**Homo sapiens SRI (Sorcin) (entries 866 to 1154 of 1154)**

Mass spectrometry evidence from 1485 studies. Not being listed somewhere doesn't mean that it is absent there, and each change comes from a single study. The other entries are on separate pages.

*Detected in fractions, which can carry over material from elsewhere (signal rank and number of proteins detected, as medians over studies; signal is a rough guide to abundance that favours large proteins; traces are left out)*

ARPE-19 cells, extracellular vesicles; #220 of 1700 (1 study)
cerebral cortex, microvessels; #430 of 6100 (1 study)
PC-3 cells, extracellular vesicles; #160 of 830 (2 studies, 140 to 180)
retina, extracellular vesicles; #200 of 1300 (1 study)
iPSC-derived astrocytes, culture medium; #310 of 3100 (1 study)
prefrontal cortex, large extracellular vesicles; #180 of 1100 (1 study)
MCF10A cells, extracellular vesicles; #180 of 1000 (1 study)
MDA-MB-231 cells, extracellular vesicles; #260 of 2000 (3 studies, 200 to 480)
HEK293 cells, extracellular vesicles; #160 of 770 (1 study)
lung, soluble fraction; #280 of 2300 (1 study)
spinal cord, synaptoneurosomes; #440 of 5500 (1 study)
retina, RIPA buffer extract; #400 of 4600 (1 study)
IMR-90 cells, insoluble fraction; #520 of 7300 (1 study)
BLaER1 cells, chromatin; #430 of 4800 (1 study)
umbilical vein endothelial cells, mitochondria (Homo sapiens with Acinetobacter baumannii); #320 of 2600 (1 study)
ascites, extracellular vesicles; #350 of 2900 (1 study)
urine, extracellular vesicles; #270 of 1700 (7 studies, 120 to 540)
breast adipose tissue, extracellular vesicles; #310 of 2300 (1 study)
carotid atherosclerotic plaque, extracellular vesicles; #210 of 980 (2 studies)
adipocytes, extracellular vesicles; #210 of 920 (1 study)
angular gyrus, sarkosyl-insoluble fraction; #430 of 4000 (1 study)
HT-29 cells, extracellular vesicles; #330 of 2300 (1 study)
colorectal cancer organoids, culture medium; #430 of 3700 (1 study)
LoVo cells, culture medium; #340 of 2100 (1 study)
SK-OV-3 cells, extracellular vesicles; #250 of 1200 (1 study)
HCT116 cells, extracellular vesicles; #260 of 1200 (2 studies, 78 to 450)
foreskin fibroblasts, cytoplasm; #600 of 5900 (1 study)
rhabdomyosarcoma cells, membranes; #520 of 4500 (1 study)
fetal cortex cerebroids, cellular CHAPS-soluble fraction; #420 of 2700 (1 study)
neutrophils, cytosol; #310 of 1500 (1 study)
lung, extracellular vesicles; #340 of 1800 (1 study)
HEK293F cells, cytoplasm; #620 of 5700 (1 study)
aortic valve, extracellular vesicles; #250 of 900 (1 study)
PLB-985 cells, extracellular vesicles (Homo sapiens with Aspergillus fumigatus); #320 of 1500 (1 study)
HUVEC, culture medium; #470 of 3100 (1 study)
fibroblasts, cytosol; #660 of 6100 (1 study)
seminal plasma, extracellular vesicles; #400 of 2200 (1 study)
MCF7 cells, extracellular vesicles; #270 of 940 (1 study)
HEK293 cells, soluble fraction; #570 of 4300 (1 study)
fibroblasts, cytosol (Homo sapiens with Murine respirovirus); #680 of 5900 (1 study)
COLO 205 cells, extracellular vesicles; #410 of 2100 (1 study)
COLO 205 cells, culture medium; #420 of 2200 (1 study)
PLB-985 cells, extracellular vesicles; #350 of 1500 (1 study)
glioma cells, extracellular vesicles; #290 of 980 (1 study)
hippocampus, lysis buffer extract; #610 of 4300 (1 study)
retina, lysis buffer extract; #620 of 4400 (1 study)
U2OS cells, nucleus; #520 of 3100 (1 study)
SW480 cells, culture medium; #450 of 2200 (1 study)
SiHa cells, cytoplasm; #440 of 2200 (1 study)
MEG-01 cells, secretome; #470 of 2300 (1 study)
P493-6 cells, membranes; #520 of 2700 (1 study)
hippocampus, RIPA buffer extract; #640 of 4200 (1 study)
cardiac progenitor cells, extracellular vesicles; #360 of 1300 (1 study)
substantia nigra, neuromelanin granules; #430 of 1800 (1 study)
skin, amyloid fibril extract; #440 of 1900 (1 study)
SU-DHL-5 cells, chromatin; #600 of 3400 (1 study)
Brodmann area 39 cortex, sarkosyl-insoluble fraction; #360 of 1200 (1 study)
cerebral cortex, synaptoneurosomes; #760 of 5400 (1 study)
DOK cells, migrasomes; #500 of 2300 (1 study)
adipocytes, culture medium; #420 of 1600 (1 study)
HCT116 cells, cytoplasm; #560 of 2700 (1 study)
HT-29 cells, culture medium; #500 of 2200 (1 study)
brain microvascular endothelial cells, culture medium; #450 of 1700 (1 study)
HEK293 cells, cytosol; #670 of 3500 (1 study)
PANC-1 cells, extracellular vesicles; #570 of 2500 (1 study)
brain microvascular endothelial cells, extracellular vesicles; #450 of 1500 (2 studies)
LAPC-4 cells, extracellular vesicles; #870 of 5600 (1 study)
HEK293 cells, culture medium; #590 of 2500 (1 study)
HD-MB03 cells, nucleus; #550 of 2200 (1 study)
appendix, lysosome-enriched fraction; #560 of 2100 (1 study)
U2OS cells, mitochondria-enriched membranes; #760 of 3900 (1 study)
dental pulp stem cells, culture medium; #590 of 2300 (1 study)
HEK293T cells, extracellular vesicles; #610 of 2300 (4 studies, 480 to 770)
HEK293F cells, cytosol; #700 of 2900 (1 study)
HCT116 cells, membranes; #830 of 3800 (1 study)
apoptotic bodies, extracellular vesicles; #640 of 2200 (1 study)
umbilical vein endothelial cells, mitochondria; #750 of 2900 (1 study)
pancreatic ductal adenocarcinoma cells, secretome; #790 of 3100 (1 study)
bronchial epithelial cells, mucus; #900 of 4000 (1 study)
pancreatic cancer cell lines, culture medium; #930 of 4100 (1 study)
nasal epithelial cells, mucus; #920 of 4000 (1 study)
KG-1a cells, SMA-resistant membranes; #750 of 2700 (1 study)
Expi293F cells, extracellular vesicles; #780 of 2900 (1 study)
metastatic melanoma tissue, extracellular vesicles; #1200 of 6000 (1 study)
Jurkat cells, extracellular vesicles; #1100 of 4600 (1 study)
SH-SY5Y cells, plasma membrane; #1100 of 4600 (1 study)
blood plasma, depleted of abundant proteins; #980 of 3500 (2 studies, 600 to 1300)
SK-N-AS cells, plasma membrane; #1100 of 4400 (1 study)
cancer-associated fibroblasts, culture medium; #1100 of 4100 (1 study)
lung cancer cell lines, culture medium; #1100 of 4100 (1 study)
NBL-S cells, plasma membrane; #1200 of 4800 (1 study)
neuroblastoma xenograft, plasma membrane; #1200 of 4400 (1 study)
naive pluripotent stem cells, chromatin; #1400 of 5600 (1 study)
NGP cells, plasma membrane; #1500 of 5500 (1 study)
engineered vascular tissue, ECM-enriched extract (guanidine); #1900 of 7800 (1 study)

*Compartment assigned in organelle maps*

cytosol; U2OS cells, NCI-H1568 cells, NCI-H2009 cells, Flp-In 293 cells, HFFF2 cells, HEK293 cells, SGBS preadipocytes, THP-1 cells, HaCaT cells, A549 cells
cytoplasm; MRC-5 cells, fibroblasts, liver

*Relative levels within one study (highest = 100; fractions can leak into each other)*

haematopoietic and lymphoid cancer cell lines 100, kidney cancer cell lines 76, skin cancer cell lines 68, large intestine cancer cell lines 63, down to upper aerodigestive tract cancer cell lines 35
HCC1187 cells 100, HCC1569 cells 93, HCC70 cells 77, MCF7 cells 67, down to LCC2 cells 47
SUM149PT cells 100, HCC38 cells 93, HCC1143 cells 81, MDA-MB-157 cells 69, down to HCC1419 cells 47
Kupffer cells 100, hepatic stellate cells 33, liver sinusoidal endothelial cells 30, hepatocytes 13
Caki-2 cells 100, A-498 cells 74, ACHN cells 52, ECRF24 cells 49, down to Caki-1 cells 33
BT-20 cells 100, MCF7 cells 48, HCC1937 cells 38, MDA-MB-415 cells 26, down to T47D cells 1
KG-1 cells 100, RS4;11 cells 84, SET-2 cells 80, UT-7 cells 78, down to OCI-AML3 cells 15
SH-4 cells 100, A375 cells 90, G-361 cells 80, SK-MEL-3 cells 61, down to RPMI-7951 cells 43
TT cells 100, KYSE-270 cells 26, SU.86.86 cells 21, COR-L24 cells 20
AsPC-1 cells 100, MIA PaCa-2 cells 40, PL45 cells 37, Hs 766T cells 22
foreskin fibroblasts 100, embryonic stem cells 65, 2102Ep cells 28
MKN cells 100, HFE cells 36, NUGC cells 29
stromal vascular fraction 100, white adipose tissue 88, adipocytes 46
U2OS cells 100, HEK293T cells 66, RPE1 cells 65, HCT116 cells 53
SNU-387 cells 100, SNU-182 cells 30, PH5CH hepatocytes 27, Hep3B cells 24, down to HLE cells 1
NCI-H1975 cells 100, MCF7 cells 96, SK-MEL-147 cells 78, A431 cells 73, down to LPS141 cells 35
SW1990 cells 100, AsPC-1 cells 91, Panc 10.05 cells 44, PANC-1 cells 37, down to MIA PaCa-2 cells 27
GAMG cells 100, MCF7 cells 45, Jurkat cells 37, RKO cells 35, down to HepG2 cells 3
SNU-387 cells 100, PH5CH-LTm cells 34, SNU-182 cells 30, PH5CH cells 27, down to HLE cells 1
NCI-H1975 cells culture medium 100, NCI-H1437 cells culture medium 55, NCI-H23 cells culture medium 48
SH-SY5Y cells 100, NLF cells 56, NBL-S cells 38
OVSAHO cells 100, CaOV3 cells 94, KURAMOCHI cells 62, ES-2 cells 51, down to A2780 cells 21
red blood cells 100, reticulocytes 97, bone marrow reticulocytes 43
fractions of neural stem cells: whole 100, cytosol 89, nucleus 18
NOMO-1 cells 100, MOLM-16 cells 43, K562 cells 32
fractions of HEK293T cells: whole 100, microsomes 86, REEP5-positive ER membrane vesicles 35
fractions of MDA-MB-231 cells: small extracellular vesicles 100, large extracellular vesicles 74, motile vesicles 46, blebbisomes 42

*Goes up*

PeS-9 (4 µM, 48 h) vs DMSO vehicle [human 22Rv1 prostate cancer cells]: 1.9-fold (n=3)
dBET6-resistant vs parental [human A1847 ovarian cancer cells]: 3.6-fold (n=4)
thalidomide-degrader-resistant vs parental [human A1847 ovarian cancer cells]: 2-fold (n=4)
PR8 virus with NS1 F103/M106 infection vs mock [human A549 cells]: 1.6-fold (n=6)
3D culture vs 2D adherent culture, control shGFP cells [human A673 Ewing sarcoma cells]: 1.4-fold (n=3)
doxycycline-induced EWSR1-FLI1 knockdown vs untreated [human A673 Ewing sarcoma cells with doxycycline-inducible EWSR1-FLI1 shRNA]: 1.7-fold (n=3)
SARS-CoV-2 infection (24 h) vs mock [human Calu-3 cells]: 2-fold (n=3)
day 43 vs day 0 of differentiation [human cerebral organoids derived from stem cells]: 1.4-fold (n=4)
day 70 vs day 0 of differentiation [human cerebral organoids derived from stem cells]: 1.5-fold (n=4)
day 120 vs day 0 of differentiation [human cerebral organoids derived from stem cells]: 1.6-fold (n=4)
96 h after BCR stimulation vs before stimulation [primary chronic lymphocytic leukemia B cells from peripheral blood of patients, cultured ex vivo]: 1.6-fold (n=6)
cortical organoids (IDMA medium) vs undifferentiated iPSCs [10-week cortical organoids differentiated from human induced pluripotent stem cells vs human induced pluripotent stem cells (UCLiOO017-A-1 line)]: 1.6-fold (n=3)
Torin vs DMSO [cultured human cells (FamC set)]: 1.4-fold (n=4)
30 days of differentiation vs undifferentiated stem cells [human neocortex-derived neuroepithelial stem cell cultures]: 1.8-fold (n=3)
60 days of differentiation vs undifferentiated stem cells [human neocortex-derived neuroepithelial stem cell cultures]: 1.9-fold (n=3)
90 days of differentiation vs undifferentiated stem cells [human neocortex-derived neuroepithelial stem cell cultures]: 2.4-fold (n=3)
120 days of differentiation vs undifferentiated stem cells [human neocortex-derived neuroepithelial stem cell cultures]: 2.9-fold (n=2)
doxycycline-induced EWSR1-FLI1 knockdown vs untreated [human EW-7 Ewing sarcoma cells with doxycycline-inducible EWSR1-FLI1 shRNA]: 1.5-fold (n=3)
neoplastic parenchyma vs histologically healthy acinar parenchyma [microdissected parenchymal regions of pancreas from pancreatic ductal adenocarcinoma patients]: 2.6-fold (n=9)
gefitinib-resistant HCC827/GR vs parental HCC827 [human HCC827 lung adenocarcinoma cells]: 2-fold (n=3)
sodium butyrate plus IL-5 (5 days) vs undifferentiated [human HL-60 clone 15 cells]: 1.5-fold (n=4)
Inflachromene (5 days) vs untreated [proliferative early-passage human IMR90 lung fibroblasts]: 2-fold (n=3)
Ngn2-induced neurons (18 days) vs hiPSCs [human hiPSC-derived Ngn2-induced neurons vs human hiPSCs]: 2.1-fold (n=2)
9 days of differentiation vs undifferentiated iPSCs [human iPSC-derived NGN2-induced glial-free excitatory neurons (igNeurons) differentiated from iPSCs]: 2.1-fold (n=3)
day 40 neurons vs undifferentiated iPSCs [human iPSC-derived NGN2-induced glial-free excitatory neurons (igNeurons) differentiated from iPSCs]: 1.8-fold (n=3)
day 7 of neuronal induction vs undifferentiated iPSCs [human iPSC-derived cells carrying doxycycline-inducible NGN2, cultured feeder-free]: 1.7-fold (n=3)
day 14 of neuronal induction vs undifferentiated iPSCs [human iPSC-derived cells carrying doxycycline-inducible NGN2, cultured feeder-free]: 1.6-fold (n=3)
passage 0 vs day 17 of differentiation [human induced pluripotent stem cells differentiated into keratinocytes in culture]: 1.5-fold (n=5)
day 28 of neuronal differentiation vs undifferentiated iPSCs [human KOLF2.1J iPSCs differentiated into neurons in culture]: 3.2-fold (n=5)
basal-out suspension culture vs Matrigel culture, both in differentiation medium for 6 days [human jejunal enteroids derived from adult stem cells]: 1.6-fold (n=4)
apical-out suspension culture vs Matrigel culture, both in differentiation medium for 6 days [human jejunal enteroids derived from adult stem cells]: 1.8-fold (n=4)
chronic BRAF-inhibitor resistant vs parental, both DMSO-treated [human K029A melanoma cells]: 1.4-fold (n=3)
ATP6V1E1 knockdown vs non-targeting control [lysosomes isolated by Lyso-IP from human K562 CRISPRi cells (total lysosomal extract)]: 1.6-fold (n=3)
chromophobe renal cell carcinoma tumour vs adjacent healthy kidney tissue [adjacent non-tumour kidney tissue from patients with chromophobe renal cell carcinoma]: 2.5-fold (n=10)
hepatocellular carcinoma tumor vs adjacent non-tumor tissue [liver tissue from patients with hepatocellular carcinoma]: 1.6-fold (n=124)
lymphocyte-rich hepatocellular carcinoma vs adjacent normal tissue [formalin-fixed paraffin-embedded liver tissue from patients with hepatocellular carcinoma]: 2.1-fold (n=13)
severe alcohol-related hepatitis vs healthy liver [RIPA-soluble protein fraction of human liver tissue]: 2-fold (n=11)
alcohol-related cirrhosis vs healthy liver [RIPA-soluble protein fraction of human liver tissue]: 1.7-fold (n=11)
M1 macrophages vs monocytes [monocyte-derived myeloid cells from healthy human blood donors vs monocytes from healthy human blood donors]: 1.8-fold (n=3)
palbociclib (7 days) vs DMSO [serum-free culture medium of human MDA-MB-231 breast cancer cells]: 1.5-fold (n=3)
radioresistant vs parental (radiosensitive) [human MDA-MB-231 triple-negative breast cancer cells]: 2.1-fold (n=3)
formalin-fixed paraffin-embedded vs fresh frozen preservation [WHO grade I meningioma tumour tissue from patients]: 2.4-fold (n=8)
acinar cell carcinoma vs normal [formalin-fixed paraffin-embedded pancreas tissue from people]: 1.5-fold (n=9)
pancreatoblastoma vs normal [formalin-fixed paraffin-embedded pancreas tissue from people]: 1.5-fold (n=9)
pancreatic ductal adenocarcinoma vs normal [formalin-fixed paraffin-embedded pancreas tissue from people]: 1.7-fold (n=9)
long-term zinc treatment vs untreated [human PC-3 prostate cancer cells]: 2.3-fold (n=3)
doxycycline-induced EWSR1-FLI1 knockdown vs untreated [human POE Ewing sarcoma cells with doxycycline-inducible EWSR1-FLI1 shRNA]: 1.7-fold (n=3)
STAU1 knockdown vs control [human RD embryonal rhabdomyosarcoma cells]: 2-fold (n=3)
day 8 vs day 0 of neuronal induction, 2D culture [human ReNcell neural stem cells differentiated into neurons]: 1.4-fold (n=2)
day 18 vs day 0 of neuronal induction, 2D culture [human ReNcell neural stem cells differentiated into neurons]: 2.1-fold (n=2)
day 18 vs day 0 of neuronal induction, 3D culture [human ReNcell neural stem cells differentiated into neurons]: 1.3-fold (n=2)
10 µM TBBPA vs DMSO (8 days) [in vitro differentiated human SGBS adipocytes]: 1.7-fold (n=4)
10 µM TBBPS vs DMSO (8 days) [in vitro differentiated human SGBS adipocytes]: 2.1-fold (n=4)
differentiated vs undifferentiated, wild type [human SH-SY5Y neuroblastoma cells]: 1.6-fold (n=3)
periprosthetic joint infection vs non-infectious arthroplasty failure [sonicate fluid from arthroplasty components removed at revision surgery from people]: 1.9-fold (n=24)
MZ1-resistant vs parental [human SUM159 breast cancer cells]: 2-fold (n=4)
postoperative leakage vs no leakage, day 1 after surgery [postoperative abdominal drain fluid from patients after pancreatic surgery]: 1.8-fold (n=14)
early-onset Alzheimer's disease vs age-matched cognitively unimpaired younger controls [post-mortem middle temporal lobe grey matter from human donors]: 3-fold (n=11)
late-onset Alzheimer's disease vs age-matched cognitively unimpaired older controls [post-mortem middle temporal lobe grey matter from human donors]: 1.5-fold (n=31)
H2O2 (60 min) vs untreated [chromatin fraction of human U2OS cells]: 1.6-fold (n=4)
reconditioning with whole blood vs decellularized [tissue-engineered human veins]: 1.9-fold (n=15)
MS chronic inactive lesion vs control white matter [laser-microdissected formalin-fixed post-mortem human brain tissue]: 2.9-fold (n=3)
MS chronic inactive lesion vs MS periplaque white matter [laser-microdissected formalin-fixed post-mortem human brain tissue]: 2.4-fold (n=3)

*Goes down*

22Rv1 prostate cancer cells vs benign RWPE-1 cells, both in MEM [human 22Rv1 prostate cancer cells vs human RWPE-1 benign prostate epithelial cells]: 2.5-fold (n=3)
adrenocortical tumour vs normal adrenal tissue [adrenal gland tissue from children]: 1.6-fold (n=32)
Crohn's disease affected area vs control [ascending colon biopsies from pediatric patients]: 2.1-fold (n=32)
ulcerative colitis affected area vs control [ascending colon biopsies from pediatric patients]: 2-fold (n=30)
EBV infection (7 days) vs uninfected [primary B cells isolated from human peripheral blood and cultured]: 1.5-fold (n=3)
EBV infection (14 days) vs uninfected [primary B cells isolated from human peripheral blood and cultured]: 1.5-fold (n=3)
bone marrow (immature) reticulocytes vs circulating reticulocytes [human bone marrow reticulocytes vs human circulating reticulocytes isolated from peripheral blood]: 2.2-fold (n=4)
development group (neonates and infants) vs children and adults [brain microvessels isolated from post-mortem human cortex]: 1.6-fold (n=10)
colon tumour vs non-tumour mucosa [extracellular vesicles isolated from the interstitium of human colon tissue]: 3-fold (n=10)
inflamed Crohn's disease vs non-IBD control [colon mucosa from surgical resections of humans]: 1.9-fold (n=8)
colorectal cancer vs adenoma [colorectal carcinoma tissue vs colorectal adenoma tissue]: 1.6-fold (n=30)
rosiglitazone vs solvent control [adipocytes differentiated in culture from stromal vascular fraction cells of human subcutaneous adipose tissue]: 4.5-fold (n=7)
cPDS vs untreated [human HEK293T cells]: 1.6-fold (n=5)
ATP5PD knockout vs wild type [human HEK293T cells]: 1.5-fold (n=3)
HNF4A SUMO consensus motif mutant (K365R, D367A) vs wild type, at day 9 [hepatic progenitor cells (day 9 of differentiation) derived from human embryonic stem cells]: 1.8-fold (n=4)
simvastatin (25 µM, 48 h) vs vehicle control [human HepG2 cells]: 4.3-fold (n=3, technical repeats)
narciclasine (24 h) vs DMSO [human HMC3 microglial cells]: 1.6-fold (n=3)
Torin2 (24 h) vs DMSO [human HMC3 microglial cells]: 1.6-fold (n=3)
induced hepatocytes vs iPSCs, both control [induced hepatocytes differentiated from human iPSCs in culture vs human induced pluripotent stem cells]: 1.6-fold (n=5)
day 2 vs day 0 of neuronal differentiation [H9 human embryonic stem cells differentiating into induced neurons by NGN2 induction]: 1.4-fold (n=2)
day 4 vs day 0 of neuronal differentiation [H9 human embryonic stem cells differentiating into induced neurons by NGN2 induction]: 1.4-fold (n=2)
day 6 vs day 0 of neuronal differentiation [H9 human embryonic stem cells differentiating into induced neurons by NGN2 induction]: 1.3-fold (n=2)
day 8 vs day 0 of neuronal differentiation [H9 human embryonic stem cells differentiating into induced neurons by NGN2 induction]: 1.3-fold (n=2); this study has 3 more such comparisons
day 21 of neuronal differentiation vs undifferentiated iPSCs [human KOLF2.1J iPSCs differentiated into neurons in culture]: 1.9-fold (n=5)
day 4 of differentiation vs day 0 iPSCs [human Ff-I01 iPSCs differentiated into hepatocyte-like cells in 2D culture]: 1.5-fold (n=2)
day 7 of differentiation vs day 0 iPSCs [human Ff-I01 iPSCs differentiated into hepatocyte-like cells in 2D culture]: 3.2-fold (n=3)
day 9 of differentiation vs day 0 iPSCs [human Ff-I01 iPSCs differentiated into hepatocyte-like cells in 2D culture]: 2.5-fold (n=3)
day 11 of differentiation vs day 0 iPSCs [human Ff-I01 iPSCs differentiated into hepatocyte-like cells in 2D culture]: 2.7-fold (n=3); this study has 3 more such comparisons
100 nM CG-428 (2 h) vs DMSO [human KM-12 colorectal cancer cells]: 1.9-fold (n=3)
hepatocellular carcinoma vs intrahepatic cholangiocarcinoma on normal liver [fresh-frozen tumour tissue from patients with liver or bile duct cancers]: 4.3-fold (n=6)
LNCaP prostate cancer cells vs benign RWPE-1 cells, both in MEM [human LNCaP prostate cancer cells vs human RWPE-1 benign prostate epithelial cells]: 3.1-fold (n=3)
squamous cell carcinoma vs adenocarcinoma [early-stage non-small cell lung cancer tumours]: 1.4-fold (n=32)
large cell neuroendocrine carcinoma vs adenocarcinoma [early-stage non-small cell lung cancer tumours]: 1.4-fold (n=10)
actinomycin D (18 h) vs untreated [human MDA-MB-231 breast cancer cells]: 1.5-fold (n=5)
BMH-21 (18 h) vs untreated [human MDA-MB-231 breast cancer cells]: 1.7-fold (n=5)
500 nM brequinar (7 days) vs DMSO [human PaTu-8902 pancreatic cancer cells]: 1.6-fold (n=3)
palbociclib alone (enlarged) vs palbociclib plus Torin1 for 6 days [human RPE1 cells arrested in G1 with palbociclib]: 1.4-fold (n=3)
oxaliplatin vs untreated, both with OGT knockdown [human SW620 colorectal cancer cells]: 3.7-fold (n=3)
SW620 vs SW480 cells [human SW620 colorectal adenocarcinoma cells vs human SW480 colorectal adenocarcinoma cells]: 1.9-fold (n=3)
CPSF6 knockdown vs non-silencing control, both at 32 °C [human U-2 OS osteosarcoma cells]: 1.7-fold (n=4)
CPSF6 knockdown vs non-silencing control, both at 39 °C [human U-2 OS osteosarcoma cells]: 1.9-fold (n=4)
TNF plus Smac mimetic plus IDN-6556 (7 h) vs untreated [culture supernatant of human U937 cells]: 3.6-fold (n=4)
IDN-6556 added to TNF plus Smac mimetic (7 h) [culture supernatant of human U937 cells]: 3.3-fold (n=4)

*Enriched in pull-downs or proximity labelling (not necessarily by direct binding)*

FLAG-AK2 pull-down vs empty vector pull-down, both SDA crosslinked in cells [anti-FLAG pull-downs from human 293 cells transfected with FLAG-AK2 vs anti-FLAG pull-downs from human 293 cells transfected with empty vector]: 2.4-fold (n=3)
PLIN1-APEX2 labeling vs negative control without H2O2, both with forskolin [neutravidin pull-downs of biotinylated proteins from human adipocytes differentiated in culture from adipose-derived progenitor cells]: quantified only in PLIN1 Fsk (n=3)
RPN11-tag pull-down vs untagged wild-type control, both crosslinked [streptavidin pull-downs from human HCT116 cells]: 5.6-fold (n=2)
APEX2-CFTR WT pull-down vs non-transfected cells [streptavidin pull-downs of biotinylated proteins from human HEK293 cells]: 32-fold (n=3)
APEX2-SEC12 vs APEX2 alone, in parental cells [human 293T cells expressing APEX2 alone or APEX2-tagged ER exit site components]: quantified only in PAR SEC12 (n=4)
APEX2-SEC13 vs APEX2 alone, in parental cells [human 293T cells expressing APEX2 alone or APEX2-tagged ER exit site components]: quantified only in PAR SEC13 (n=4)
APEX2-SEC23B vs APEX2 alone, in parental cells [human 293T cells expressing APEX2 alone or APEX2-tagged ER exit site components]: quantified only in PAR SEC23B (n=4)
APEX2-SEC24A vs APEX2 alone, in parental cells [human 293T cells expressing APEX2 alone or APEX2-tagged ER exit site components]: quantified only in PAR SEC24A (n=4)
APEX2-SEC31A vs APEX2 alone, in parental cells [human 293T cells expressing APEX2 alone or APEX2-tagged ER exit site components]: quantified only in PAR SEC31A (n=4)
APEX2-lamin A fusion vs free APEX2 [streptavidin pull-downs of biotinylated proteins from live human HEK293T cells expressing APEX2 constructs]: 2.4-fold (n=4)
ERα pull-down vs IgG, both dTRIM24-treated [RIME pull-downs from human MCF-7 cells]: 2.1-fold (n=4)
anti-ER pull-down vs rabbit IgG, both DMSO-treated [RIME pull-downs from human MCF7 cells]: 2.5-fold (n=4)
anti-ER pull-down vs rabbit IgG, both Nutlin-treated [RIME pull-downs from human MCF7 cells]: 2.3-fold (n=4)
APEX2-CCNF biotinylation with biotin-phenol vs without biotin-phenol [streptavidin pull-downs from human SH-SY5Y cells stably expressing myc-APEX2-CCNF]: quantified only in with biotin-phenol (n=3)
FRS2-APEX2 pull-down vs FRS2-mNeonGreen no-APEX control, in serum-free medium [streptavidin pull-downs of biotin-phenol-labeled proteins from human UW228 medulloblastoma cells expressing FRS2 fusions]: 3.9-fold (n=3)
AR pull-down vs normal rabbit serum control pull-down, both with DHT for 2 h [RIME chromatin pull-downs from human VCaP cells]: quantified only in AR DMSO DHT (n=3)

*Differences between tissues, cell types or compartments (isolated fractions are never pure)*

embryonal carcinoma cells vs foreskin fibroblasts [Homo sapiens]: 3.4-fold lower (n=3)
primary adipocytes vs stromal vascular fraction [Homo sapiens]: 2.1-fold lower (n=7)
anion exchange late peak vs protein extract [guanidine-HCl extracts of thoracic aortic aneurysm tissue from patients]: 4-fold lower (n=4)
density fraction 4 (endo-lysosomal-enriched EVs) vs fraction 1 (plasma membrane-enriched EVs) [extracellular vesicles isolated by density gradient from postmortem brain tissue of individuals with Alzheimer's disease]: 2.1-fold higher (n=8)
density fraction 7 (mitochondria-enriched EVs) vs fraction 4 (endo-lysosomal-enriched EVs) [extracellular vesicles isolated by density gradient from postmortem brain tissue of individuals with Alzheimer's disease]: 4.4-fold higher (n=8)
density fraction 8 vs fraction 1 [extracellular vesicles isolated by density gradient from postmortem brain tissue of individuals with Alzheimer's disease]: 4.8-fold higher (n=5)
P1 subpopulation vs unfractionated bulk sEVs [Homo sapiens cardiac progenitor cells extracellular vesicles]: 1.8-fold higher (n=4)
P2 subpopulation vs unfractionated bulk sEVs [Homo sapiens cardiac progenitor cells extracellular vesicles]: 2.2-fold higher (n=4)
P3 vs P2 subpopulation [small extracellular vesicles from human cardiac progenitor cell cultures, SEC-separated]: 4-fold lower (n=4)
nucleus vs cytosol, resting cells [Homo sapiens CD4+ T cells]: 4.2-fold lower (n=3)
membrane/organelle fraction vs cytosol, resting cells [Homo sapiens CD4+ T cells]: 3.1-fold lower (n=3)
nucleus vs cytoplasm in mock-infected cells [Homo sapiens cultured cells]: 4.3-fold higher (n=4)
exomeres vs extracellular vesicle pellet, 2D culture [conditioned medium of human DiFi colorectal cancer cells]: quantified only in EV pellet 2D (n=3)
embryonic stem cells vs foreskin fibroblasts [Homo sapiens]: 1.5-fold lower (n=3)
FOXJ1-positive vs FOXJ1-negative epithelium [laser-microdissected epithelial cells from human fallopian tube lesions and high-grade serous carcinoma]: 2.1-fold higher (n=25)
fibroblasts vs embryonic stem cells [Homo sapiens]: 2.9-fold lower (n=3)
fibroblastic foci vs IPF alveoli [laser-capture microdissected formalin-fixed lung tissue from humans]: 1.6-fold lower (n=12)
fibroblasts vs iPSCs [Homo sapiens]: 1.3-fold higher (n=3)
nuclear vs cytoplasmic fraction, mock-infected [Homo sapiens foreskin fibroblasts]: 11-fold lower (n=3)
HBMEC/ciB vs hCMEC/D3 plasma membrane [Homo sapiens plasma membrane]: 2.7-fold higher (n=3)
nuclear fraction vs cytoplasmic fraction [Homo sapiens HEK293F cells]: 3.8-fold lower (n=4)
hepatic stellate cells vs hepatocytes [Homo sapiens]: 2.6-fold higher (n=3)
HepG2 cells vs PH5CH hepatocytes [Homo sapiens]: quantified only in PH5CH (n=3)
100,000 g pellet vs 10,000 g pellet [extracellular vesicles from conditioned medium of human Jurkat cells]: 1.8-fold higher (n=3)
KURAMOCHI vs OVSAHO cells [Homo sapiens]: 1.6-fold lower (n=6)
KURAMOCHI vs NIHOVCAR3 cells [Homo sapiens]: 2-fold higher (n=6)
liver sinusoidal endothelial cells vs hepatocytes [Homo sapiens]: 2.3-fold higher (n=3)
MoVes vs small EVs [extracellular vesicles from human MDA-MB-231 breast cancer cells]: 2.1-fold lower (n=3)
extracellular vesicle fraction vs soluble factor fraction [serum-free conditioned medium of human MRC5 lung fibroblasts]: quantified only in EV fraction (n=5)
nucleus vs whole cell input [human neural stem cells]: 4.8-fold lower (n=4)
nucleus vs cytosol [human neural stem cells]: 4.4-fold lower (n=4)
hSYN1::dTomato+ neurons vs SOX2::EGFP+ progenitors at day 40 [Homo sapiens]: 1.4-fold lower (n=3)
hSYN1::dTomato+ neurons vs SOX2::EGFP+ progenitors at day 60 [Homo sapiens]: 1.6-fold lower (n=3)
hSYN1::dTomato+ neurons vs SOX2::EGFP+ progenitors at day 90 [Homo sapiens]: 1.4-fold lower (n=3)
hSYN1::dTomato+ neurons vs SOX2::EGFP+ progenitors at day 120 [Homo sapiens]: 1.9-fold lower (n=3)
large EVs vs small EVs, both from non-demented controls [Homo sapiens prefrontal cortex]: 3.7-fold lower (n=3, technical repeats)
red blood cells vs dermal interstitial fluid [Homo sapiens]: quantified only in red blood cells (n=5)
small extracellular vesicles vs cell lysate [human SW480 colorectal cancer cells]: 1.8-fold higher (n=3)
fibroblast-like synoviocytes vs mesenchymal stromal cells [Homo sapiens]: 2-fold higher (n=5)
purified myelin vs white matter homogenate [Homo sapiens white matter]: 6-fold lower (n=2)
white matter vs cortex in control brain [laser-microdissected formalin-fixed post-mortem human brain tissue]: 1.8-fold higher (n=3)

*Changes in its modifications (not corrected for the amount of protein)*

K127 acetylation (P30626): HDAC3 knockout with catalytically inactive HDAC3 vs wild type [human HAP1 cells]: 1.5-fold lower (n=3)
K146 acetylation (P30626): HDAC3 knockout with catalytically inactive HDAC3 vs wild type [human HAP1 cells]: 1.9-fold lower (n=3)